**acs (Acetyl-coenzyme A synthetase) in Klebsiella pneumoniae**

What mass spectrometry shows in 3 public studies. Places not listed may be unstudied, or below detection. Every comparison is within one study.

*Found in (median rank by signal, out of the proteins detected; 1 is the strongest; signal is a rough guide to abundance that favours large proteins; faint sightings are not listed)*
cultured cells  no. 520 of 2000 (3 studies, 240 to 690)

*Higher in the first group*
resistant vs sensitive strain, both grown with 5.8 µmol/L PaDBS1R1, in PaDBS1R1-resistant Klebsiella pneumoniae grown in LB medium vs PaDBS1R1-sensitive Klebsiella pneumoniae grown in LB medium: 3.2x (n=3)

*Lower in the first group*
PaDBS1R1 (5.8 µmol/L) vs untreated, in sensitive strain, in PaDBS1R1-sensitive Klebsiella pneumoniae grown in LB medium: 2.2x (n=3)